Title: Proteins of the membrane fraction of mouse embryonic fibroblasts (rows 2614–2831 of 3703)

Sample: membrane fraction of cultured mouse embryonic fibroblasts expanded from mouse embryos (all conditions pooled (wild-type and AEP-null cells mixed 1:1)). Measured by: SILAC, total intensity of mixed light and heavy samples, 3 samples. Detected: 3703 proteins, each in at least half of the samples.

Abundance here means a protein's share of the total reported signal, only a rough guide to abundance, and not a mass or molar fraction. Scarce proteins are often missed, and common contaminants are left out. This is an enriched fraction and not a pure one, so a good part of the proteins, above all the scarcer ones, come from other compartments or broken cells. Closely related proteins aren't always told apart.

Rank	Symbol	Accession	Name	Abundance (ppm)	Found in	Usual location
2614	Mtch1	Q791T5	Mitochondrial carrier homolog 1	7.8	3/3	mitochondrion
2615	Bclaf1	Q8K019	Bcl-2-associated transcription factor 1	7.8	3/3	cytoplasm and nucleus
2616	Tram1	Q91V04	Translocating chain-associated membrane protein 1	7.8	3/3	endoplasmic reticulum
2617	Pigk	Q9CXY9	GPI-anchor transamidase	7.8	3/3	endoplasmic reticulum
2618	Tmem30a	Q8VEK0	Cell cycle control protein 50A	7.8	3/3	membrane and cell membrane
2619	Isoc1	Q91V64	Isochorismatase domain-containing protein 1	7.8	3/3	
2620	Pfkm	P47857	ATP-dependent 6-phosphofructokinase, muscle type	7.8	3/3	cytoplasm and cell projection
2621	Ly6c1/Ly6c2	P0CW02	Lymphocyte antigen 6C1	7.8	3/3	cell membrane
2622	Uap1	Q91YN5	UDP-N-acetylhexosamine pyrophosphorylase	7.8	3/3	cytoplasm and cytosol
2623	Dhrs7b	Q99J47	Dehydrogenase/reductase SDR family member 7B	7.8	3/3	endoplasmic reticulum
2624	Lima1	Q9ERG0	LIM domain and actin-binding protein 1	7.7	3/3	cytoplasm and cell junction
2625	Ston1	Q8CDJ8	Stonin-1	7.7	3/3	cytoplasm and membrane
2626	Tbca	P48428	Tubulin-specific chaperone A	7.7	3/3	cytoplasm and cytoskeleton
2627	Rp2	Q9EPK2	Protein XRP2	7.7	3/3	cell membrane and cell projection
2628	Commd7	Q8BG94	COMM domain-containing protein 7	7.7	3/3	cytoplasmic vesicle
2629	Eif1a	Q60872	Eukaryotic translation initiation factor 1A	7.7	3/3	cytoplasm
2630	Odr4	Q4PJX1	Protein odr-4 homolog	7.7	3/3	membrane
2631	Mgst1	Q91VS7	Microsomal glutathione S-transferase 1	7.7	3/3	endoplasmic reticulum and mitochondrion
2632	Nudt5	Q9JKX6	ADP-sugar pyrophosphatase	7.7	3/3	nucleus
2633	Chst12	Q99LL3	Carbohydrate sulfotransferase 12	7.7	3/3	Golgi
2634	Dok1	P97465	Docking protein 1	7.7	3/3	cytoplasm and nucleus
2635	Col4a2	P08122	Collagen alpha-2(IV) chain	7.6	2/3	secreted and extracellular space
2636	Eif2b1	Q99LC8	Translation initiation factor eIF2B subunit alpha	7.6	3/3	cytoplasm and cytosol
2637	Apaf1	O88879	Apoptotic protease-activating factor 1	7.6	3/3	cytoplasm
2638	Slc25a22	Q9D6M3	Mitochondrial glutamate carrier 1	7.6	3/3	mitochondrion
2639	Pik3c2a	Q61194	Phosphatidylinositol 4-phosphate 3-kinase C2 domain-containing subunit alpha	7.6	3/3	cell membrane and cytoplasmic vesicle
2640	Rida	P52760	2-iminobutanoate/2-iminopropanoate deaminase	7.6	3/3	cytoplasm and nucleus
2641	Vac14	Q80WQ2	Protein VAC14 homolog	7.6	3/3	endosome membrane and microsome membrane
2642	Rbp1	Q00915	Retinol-binding protein 1	7.6	3/3	cytoplasm and lipid droplet
2643	Stat6	P52633	Signal transducer and transcription activator 6	7.6	2/3	cytoplasm and nucleus
2644	Unc45a	Q99KD5	Protein unc-45 homolog A	7.6	3/3	cytoplasm and perinuclear region
2645	Rasa1	E9PYG6	Ras GTPase-activating protein 1	7.6	2/3	
2646	Ncs1	Q8BNY6	Neuronal calcium sensor 1	7.5	3/3	Golgi and postsynaptic density
2647	Igbp1	Q61249	Immunoglobulin-binding protein 1	7.5	3/3	cytoplasm
2648	Fahd1	Q8R0F8	Oxaloacetate tautomerase FAHD1, mitochondrial	7.5	3/3	mitochondrion and cytoplasm
2649	Nacad	Q5SWP3	NAC-alpha domain-containing protein 1	7.5	3/3	cytoplasm and nucleus
2650	Ppm1a	P49443	Protein phosphatase 1A	7.5	3/3	nucleus and cytoplasm
2651	Pycr3	Q9DCC4	Pyrroline-5-carboxylate reductase 3	7.5	3/3	cytoplasm
2652	Pus1	Q9WU56	Pseudouridylate synthase 1 homolog	7.5	2/3	nucleus and cytoplasm
2653	Plin2	P43883	Perilipin-2	7.5	2/3	membrane and lipid droplet
2654	Itga8	A2ARA8	Integrin alpha-8	7.4	3/3	membrane and cell membrane
2655	Ube2v2	Q9D2M8	Ubiquitin-conjugating enzyme E2 variant 2	7.4	3/3	
2656	Nadk2	Q8C5H8	NAD kinase 2, mitochondrial	7.4	2/3	mitochondrion
2657	Micu1	Q8VCX5	Calcium uptake protein 1, mitochondrial	7.4	2/3	mitochondrion
2658	Washc3	Q9CR27	WASH complex subunit 3	7.4	3/3	early endosome
2659	Kif1b	Q60575	Kinesin-like protein KIF1B	7.4	2/3	cytoplasm and cytoskeleton
2660	Mrpl48	Q8JZS9	Large ribosomal subunit protein mL48	7.4	3/3	mitochondrion
2661	Otud6b	Q8K2H2	Deubiquitinase OTUD6B	7.4	3/3	
2662	Rftn1	Q6A0D4	Raftlin	7.4	2/3	cell membrane and cytoplasm
2663	B2m	P01887	Beta-2-microglobulin	7.4	3/3	secreted
2664	Eif2b4	Q61749	Translation initiation factor eIF2B subunit delta	7.4	2/3	cytoplasm and cytosol
2665	Snapin	Q9Z266	SNARE-associated protein Snapin	7.3	3/3	membrane and cytoplasm
2666	Cemip2	Q5FWI3	Cell surface hyaluronidase	7.3	3/3	cell membrane
2667	Lsm2	O35900	U6 snRNA-associated Sm-like protein LSm2	7.3	3/3	nucleus
2668	Xpnpep3	B7ZMP1	Xaa-Pro aminopeptidase 3	7.3	3/3	mitochondrion and cytoplasm
2669	Lbr	Q3U9G9	Delta(14)-sterol reductase LBR	7.3	3/3	nucleus and cytoplasm
2670	Ehbp1	Q69ZW3	EH domain-binding protein 1	7.3	2/3	cytoplasm and membrane
2671	Pum2	Q80U58	Pumilio homolog 2	7.3	2/3	cytoplasm and cytoplasmic granule
2672	Rock1	P70335	Rho-associated protein kinase 1	7.3	3/3	cytoplasm and cytoskeleton
2673	Slc38a2	Q8CFE6	Sodium-coupled neutral amino acid symporter 2	7.2	2/3	cell membrane
2674	Gk	Q64516	Glycerol kinase	7.2	2/3	mitochondrion and nucleus
2675	Mical1	Q8VDP3	[F-actin]-monooxygenase MICAL1	7.2	3/3	cytoplasm and cytoskeleton
2676	Snrpf	P62307	Small nuclear ribonucleoprotein F	7.2	3/3	cytoplasm and cytosol
2677	Mon2	Q80TL7	Protein MON2 homolog	7.2	2/3	early endosome membrane
2678	Akr1b10	G5E895	aldose reductase	7.2	3/3	
2679	Rrp12	Q6P5B0	RRP12-like protein	7.2	2/3	nucleus and nucleolus
2680	Ankrd46	Q8BTZ5	Ankyrin repeat domain-containing protein 46	7.2	3/3	membrane
2681	Q6PIU9	Q6PIU9	Uncharacterized protein FLJ45252 homolog	7.2	3/3	
2682	Grsf1	Q8C5Q4	G-rich sequence factor 1	7.2	3/3	mitochondrion
2683	Homer3	Q99JP6	Homer protein homolog 3	7.1	3/3	cytoplasm and postsynaptic density
2684	Syngr2	O55101	Synaptogyrin-2	7.1	3/3	cytoplasmic vesicle membrane and cytoplasmic vesicle
2685	Pgs1	Q8BHF7	CDP-diacylglycerol--glycerol-3-phosphate 3-phosphatidyltransferase, mitochondrial	7.1	3/3	mitochondrion
2686	Vkorc1l1	Q6TEK5	Vitamin K epoxide reductase complex subunit 1-like protein 1	7.1	3/3	endoplasmic reticulum
2687	Abhd16a	Q9Z1Q2	Phosphatidylserine lipase ABHD16A	7.1	3/3	membrane
2688	Mrpl49	Q9CQ40	Large ribosomal subunit protein mL49	7.1	3/3	mitochondrion
2689	Bcs1l	Q9CZP5	Mitochondrial chaperone BCS1	7	3/3	mitochondrion
2690	Txndc15	Q6P6J9	Thioredoxin domain-containing protein 15	7	3/3	cell projection and cilium membrane
2691	Ccnd2	P30280	G1/S-specific cyclin-D2	7	3/3	nucleus and cytoplasm
2692	Q91WE4	Q91WE4	UPF0729 protein C18orf32 homolog	7	3/3	endoplasmic reticulum and lipid droplet
2693	Mrpl50	Q8VDT9	Large ribosomal subunit protein mL50	7	3/3	mitochondrion
2694	Akap8	Q9DBR0	A-kinase anchor protein 8	7	2/3	nucleus and nucleolus
2695	Fam98b	Q80VD1	Protein FAM98B	7	2/3	nucleus and cytoplasm
2696	Uba5	Q8VE47	Ubiquitin-like modifier-activating enzyme 5	7	3/3	cytoplasm and nucleus
2697	Fbxl20	Q9CZV8	F-box/LRR-repeat protein 20	7	3/3	cytoplasm
2698	Mrrf	Q9D6S7	Ribosome-recycling factor, mitochondrial	6.9	3/3	mitochondrion
2699	Mrpl20	Q9CQL4	Large ribosomal subunit protein bL20m	6.9	3/3	mitochondrion
2700	Lamtor4	Q8CF66	Ragulator complex protein LAMTOR4	6.9	3/3	lysosome
2701	Mrps14	Q9CR88	Small ribosomal subunit protein uS14m	6.9	3/3	mitochondrion
2702	Trmt61a	Q80XC2	tRNA (adenine(58)-N(1))-methyltransferase catalytic subunit TRMT61A	6.9	3/3	nucleus
2703	Osbpl11	Q8CI95	Oxysterol-binding protein-related protein 11	6.9	3/3	late endosome membrane and Golgi
2704	Rab30	Q923S9	Ras-related protein Rab-30	6.9	3/3	membrane and Golgi
2705	Timm9	Q9WV98	Mitochondrial import inner membrane translocase subunit Tim9	6.9	3/3	mitochondrion
2706	Txnl4a	P83877	Thioredoxin-like protein 4A	6.8	3/3	nucleus
2707	Cbr4	Q91VT4	3-oxoacyl-[acyl-carrier-protein] reductase	6.8	3/3	mitochondrion
2708	Sacs	Q9JLC8	Sacsin	6.8	3/3	cytoplasm
2709	Stard3nl	Q9DCI3	STARD3 N-terminal-like protein	6.8	3/3	late endosome membrane
2710	Uqcc2	Q9CQY6	Ubiquinol-cytochrome c reductase complex assembly factor 2	6.8	3/3	mitochondrion
2711	Mmp2	P33434	72 kDa type IV collagenase	6.8	2/3	secreted and extracellular space
2712	Gpc6	Q9R087	Glypican-6	6.8	2/3	cell membrane and secreted
2713	Eefsec	Q9JHW4	Selenocysteine-specific elongation factor	6.8	2/3	cytoplasm and nucleus
2714	Hdhd5	Q91WM2	Haloacid dehalogenase-like hydrolase domain-containing 5	6.7	3/3	
2715	Atp2b4	Q6Q477	Plasma membrane calcium-transporting ATPase 4	6.7	2/3	membrane and cell projection
2716	L2hgdh	Q91YP0	L-2-hydroxyglutarate dehydrogenase, mitochondrial	6.7	2/3	mitochondrion
2717	Trappc11	B2RXC1	Trafficking protein particle complex subunit 11	6.7	3/3	Golgi
2718	Vps25	Q9CQ80	Vacuolar protein-sorting-associated protein 25	6.6	3/3	cytoplasm and endosome membrane
2719	Adprs	Q8CG72	ADP-ribosylhydrolase ARH3	6.6	2/3	nucleus and cytoplasm
2720	Mcl1	P97287	Induced myeloid leukemia cell differentiation protein Mcl-1 homolog	6.6	3/3	membrane and cytoplasm
2721	Lrrc40	Q9CRC8	Leucine-rich repeat-containing protein 40	6.6	3/3	
2722	Cc2d1b	Q8BRN9	Coiled-coil and C2 domain-containing protein 1B	6.6	2/3	nucleus
2723	Tmsb4x	P20065	Thymosin beta-4	6.6	2/3	cytoplasm and cytoskeleton
2724	Polr2c	P97760	DNA-directed RNA polymerase II subunit RPB3	6.6	3/3	nucleus
2725	Atp5mc2/Atp5mc3/Atp5mc1	P56383	ATP synthase F(0) complex subunit C2, mitochondrial	6.5	2/3	mitochondrion
2726	Commd1	Q8K4M5	COMM domain-containing protein 1	6.5	3/3	nucleus and cytoplasm
2727	Dtymk	P97930	Thymidylate kinase	6.5	3/3	
2728	Mrpl17	Q9D8P4	Large ribosomal subunit protein bL17m	6.5	3/3	mitochondrion
2729	Lypla2	Q9WTL7	Acyl-protein thioesterase 2	6.5	3/3	cytoplasm
2730	Cdc42se2	Q8BGH7	CDC42 small effector protein 2	6.5	3/3	cytoplasm and cytoskeleton
2731	Plcd3	Q8K2J0	1-phosphatidylinositol 4,5-bisphosphate phosphodiesterase delta-3	6.5	3/3	membrane and cytoplasm
2732	Pkp2	Q9CQ73	Plakophilin-2	6.4	2/3	nucleus and cell junction
2733	Cul4b	A2A432	Cullin-4B	6.4	3/3	cytoplasm and nucleus
2734	Dnajc1	Q61712	DnaJ homolog subfamily C member 1	6.4	2/3	endoplasmic reticulum and nucleus
2735	Tmem128	Q9CZB9	Transmembrane protein 128	6.4	3/3	membrane
2736	Fyn	P39688	Tyrosine-protein kinase Fyn	6.4	2/3	cytoplasm and nucleus
2737	Ppp2r1b	Q7TNP2	Serine/threonine-protein phosphatase 2A 65 kDa regulatory subunit A beta isoform	6.4	3/3	
2738	Selenok	Q9JLJ1	Selenoprotein K	6.4	3/3	endoplasmic reticulum and cell membrane
2739	Smad2/Smad9	Q62432	Mothers against decapentaplegic homolog 2	6.4	2/3	cytoplasm and nucleus
2740	Rwdd1	Q9CQK7	RWD domain-containing protein 1	6.4	2/3	
2741	Prune2	Q52KR3	Protein prune homolog 2	6.4	3/3	cytoplasm
2742	Srsf10	Q9R0U0	Serine/arginine-rich splicing factor 10	6.4	3/3	nucleus
2743	Tmem245	B1AZA5	Transmembrane protein 245	6.4	3/3	membrane
2744	Acsf3	Q3URE1	Malonate--CoA ligase ACSF3, mitochondrial	6.3	3/3	mitochondrion
2745	Hnrnpl	Q8R081	Heterogeneous nuclear ribonucleoprotein L	6.3	3/3	nucleus and nucleoplasm
2746	Fto	Q8BGW1	Alpha-ketoglutarate-dependent dioxygenase FTO	6.3	3/3	nucleus and cytoplasm
2747	Mnat1	P51949	CDK-activating kinase assembly factor MAT1	6.3	2/3	nucleus
2748	Q91V76	Q91V76	Ester hydrolase C11orf54 homolog	6.3	3/3	nucleus and cytoplasm
2749	Wdr12	Q9JJA4	Ribosome biogenesis protein WDR12	6.3	2/3	nucleus and nucleolus
2750	Exoc7	O35250	Exocyst complex component 7	6.3	3/3	cytoplasm and cytosol
2751	Relch	Q148V7	RAB11-binding protein RELCH	6.2	3/3	recycling endosome and Golgi
2752	Timp1	P12032	Metalloproteinase inhibitor 1	6.2	3/3	secreted
2753	Wipi1	Q8R3E3	WD repeat domain phosphoinositide-interacting protein 1	6.2	2/3	Golgi and endosome
2754	Nufip2	Q5F2E7	FMR1-interacting protein NUFIP2	6.2	3/3	nucleus and cytoplasm
2755	Tmem70	Q921N7	Transmembrane protein 70, mitochondrial	6.2	3/3	mitochondrion
2756	Slc33a1	Q99J27	Acetyl-coenzyme A transporter 1	6.2	3/3	endoplasmic reticulum
2757	Mrpl55	Q9CZ83	Large ribosomal subunit protein mL55	6.2	3/3	mitochondrion
2758	Pef1	Q8BFY6	Peflin	6.2	3/3	cytoplasm and endoplasmic reticulum
2759	Ppp1r14b	Q62084	Protein phosphatase 1 regulatory subunit 14B	6.2	3/3	cytoplasm
2760	Tmem14c	Q9CQN6	Transmembrane protein 14C	6.2	3/3	mitochondrion
2761	Efnb1	P52795	Ephrin-B1	6.2	3/3	cell membrane and membrane raft
2762	Enoph1	Q8BGB7	Enolase-phosphatase E1	6.1	3/3	cytoplasm and nucleus
2763	Ncbp2	Q9CQ49	Nuclear cap-binding protein subunit 2	6.1	3/3	nucleus and cytoplasm
2764	Cdkn1a	P39689	Cyclin-dependent kinase inhibitor 1	6.1	3/3	cytoplasm and nucleus
2765	Ldb3	Q9JKS4	LIM domain-binding protein 3	6.1	2/3	cytoplasm and perinuclear region
2766	Trappc6b	Q9D289	Trafficking protein particle complex subunit 6B	6.1	3/3	Golgi and endoplasmic reticulum
2767	Gsk3a	Q2NL51	Glycogen synthase kinase-3 alpha	6.1	2/3	
2768	Slc12a2	P55012	Solute carrier family 12 member 2	6.1	2/3	basolateral cell membrane
2769	Ampd2	Q9DBT5	AMP deaminase 2	6.1	2/3	
2770	Golga7	Q91W53	Golgin subfamily A member 7	6.1	3/3	Golgi
2771	Stmn1	P54227	Stathmin	6.1	2/3	cytoplasm and cytoskeleton
2772	Ptrh1	Q8BW00	Probable peptidyl-tRNA hydrolase	6.1	3/3	
2773	Tuba4a	P68368	Tubulin alpha-4A chain	6	2/3	cytoplasm and cytoskeleton
2774	Casp3	P70677	Caspase-3	6	2/3	cytoplasm
2775	Thyn1	Q91YJ3	Thymocyte nuclear protein 1	6	3/3	nucleus
2776	Agpat3	Q9D517	1-acyl-sn-glycerol-3-phosphate acyltransferase gamma	6	3/3	endoplasmic reticulum and nucleus
2777	Fer	P70451	Tyrosine-protein kinase Fer	6	3/3	cytoplasm and cytoskeleton
2778	Pepd	Q11136	Xaa-Pro dipeptidase	6	3/3	
2779	Tsg101	Q61187	Tumor susceptibility gene 101 protein	6	2/3	cytoplasm and early endosome membrane
2780	Gpaa1	Q9WTK3	GPI-anchor transamidase component GPAA1	6	3/3	endoplasmic reticulum
2781	Elmod2	Q8BGF6	ELMO domain-containing protein 2	6	3/3	
2782	Scamp4	Q9JKV5	Secretory carrier-associated membrane protein 4	6	3/3	membrane
2783	H3-5/H3c1/H3c2/…	P02301	Histone H3.3C	6	3/3	nucleus and chromosome
2784	Tmem65	Q4VAE3	Transmembrane protein 65	5.9	3/3	cell membrane and mitochondrion
2785	Arl5a/Arl5b	Q80ZU0	ADP-ribosylation factor-like protein 5A	5.9	3/3	
2786	Rbmx/Rbmxl1	Q9WV02	RNA-binding motif protein, X chromosome	5.9	2/3	nucleus
2787	Ndufaf7	Q9CWG8	Protein arginine methyltransferase NDUFAF7, mitochondrial	5.9	2/3	mitochondrion
2788	Emc6	Q9CQW0	ER membrane protein complex subunit 6	5.9	3/3	endoplasmic reticulum
2789	Gga1	Q8R0H9	ADP-ribosylation factor-binding protein GGA1	5.9	3/3	Golgi and endosome membrane
2790	Ccdc134	Q8C7V8	Coiled-coil domain-containing protein 134	5.9	3/3	endoplasmic reticulum and secreted
2791	Timp2	P25785	Metalloproteinase inhibitor 2	5.9	3/3	secreted
2792	Supv3l1	Q80YD1	ATP-dependent RNA helicase SUPV3L1, mitochondrial	5.9	3/3	nucleus and mitochondrion
2793	Itm2b	O89051	Integral membrane protein 2B	5.9	3/3	Golgi and cell membrane
2794	Osgep	Q8BWU5	tRNA N6-adenosine threonylcarbamoyltransferase	5.8	2/3	cytoplasm and nucleus
2795	Atp6ap2	Q9CYN9	Renin receptor	5.8	3/3	endoplasmic reticulum and lysosome
2796	Ecsit	Q9QZH6	Evolutionarily conserved signaling intermediate in Toll pathway, mitochondrial	5.8	3/3	cytoplasm and nucleus
2797	Tmem9	Q9CR23	Proton-transporting V-type ATPase complex assembly regulator TMEM9	5.8	3/3	lysosome and late endosome membrane
2798	Pacsin3	Q99JB8	Protein kinase C and casein kinase II substrate protein 3	5.8	3/3	cytoplasm and cell membrane
2799	Cfdp1	O88271	Craniofacial development protein 1	5.8	2/3	chromosome and centromere
2800	Elp2	Q91WG4	Elongator complex protein 2	5.8	2/3	cytoplasm and nucleus
2801	Jam3	Q9D8B7	Junctional adhesion molecule C	5.8	3/3	cell membrane and cell junction
2802	Creg1	O88668	Protein CREG1	5.8	3/3	secreted
2803	Trappc5	Q9CQA1	Trafficking protein particle complex subunit 5	5.8	3/3	Golgi and endoplasmic reticulum
2804	Zranb2	Q9R020	Zinc finger Ran-binding domain-containing protein 2	5.8	2/3	nucleus
2805	Map1lc3a	Q91VR7	Microtubule-associated protein 1 light chain 3 alpha	5.8	3/3	endomembrane system and cytoplasmic vesicle
2806	Fbln5	Q9WVH9	Fibulin-5	5.8	3/3	secreted and extracellular space
2807	Rbpms2	Q8VC52	RNA-binding protein with multiple splicing 2	5.8	2/3	cytoplasm and nucleus
2808	Mipep	A6H611	Mitochondrial intermediate peptidase	5.8	2/3	mitochondrion
2809	Romo1	P60603	Reactive oxygen species modulator 1	5.8	2/3	mitochondrion
2810	Psmg1	Q9JK23	Proteasome assembly chaperone 1	5.8	3/3	cytoplasm and endoplasmic reticulum
2811	Lsm4	Q9QXA5	U6 snRNA-associated Sm-like protein LSm4	5.7	3/3	nucleus
2812	Xpo4	Q9ESJ0	Exportin-4	5.7	2/3	cytoplasm and nucleus
2813	Plgrkt	Q9D3P8	Plasminogen receptor (KT)	5.7	3/3	cell membrane
2814	Rae1	Q8C570	mRNA export factor	5.7	3/3	cytoplasm and nucleus
2815	Exosc4	Q921I9	Exosome complex component RRP41	5.7	3/3	cytoplasm and nucleus
2816	Taok1	Q5F2E8	Serine/threonine-protein kinase TAO1	5.7	3/3	cytoplasm
2817	Atg16l1	Q8C0J2	Autophagy-related protein 16-1	5.7	2/3	cytoplasm and preautophagosomal structure membrane
2818	Mrpl30	Q9D7N6	Large ribosomal subunit protein uL30m	5.7	3/3	mitochondrion
2819	Spcs3	Q9D365	Signal peptidase complex subunit 3	5.6	3/3	
2820	Ptpmt1	Q66GT5	Phosphatidylglycerophosphatase and protein-tyrosine phosphatase 1	5.6	3/3	mitochondrion
2821	Nop56	Q9D6Z1	Nucleolar protein 56	5.6	3/3	nucleus and nucleolus
2822	Guk1	Q64520	Guanylate kinase	5.6	3/3	photoreceptor inner segment and cytoplasm
2823	Usp24	B1AY13	Ubiquitin carboxyl-terminal hydrolase 24	5.6	2/3	
2824	Polr1c	P52432	DNA-directed RNA polymerases I and III subunit RPAC1	5.6	3/3	nucleus and cytoplasm
2825	Atp5mj	P56379	ATP synthase F(0) complex subunit j, mitochondrial	5.6	2/3	mitochondrion
2826	Galnt10	Q6P9S7	Polypeptide N-acetylgalactosaminyltransferase 10	5.6	3/3	Golgi
2827	Sbno1	Q689Z5	Protein strawberry notch homolog 1	5.6	2/3	nucleus
2828	Sorbs1	Q62417	Sorbin and SH3 domain-containing protein 1	5.6	3/3	cell junction and adherens junction
2829	Cttnbp2nl	Q99LJ0	CTTNBP2 N-terminal-like protein	5.5	3/3	cell projection and lamellipodium
2830	Mrps12	O35680	Small ribosomal subunit protein uS12m	5.5	3/3	mitochondrion
2831	Supt4h1a/Supt4h1b	P63271	Transcription elongation factor SPT4-A	5.5	3/3	nucleus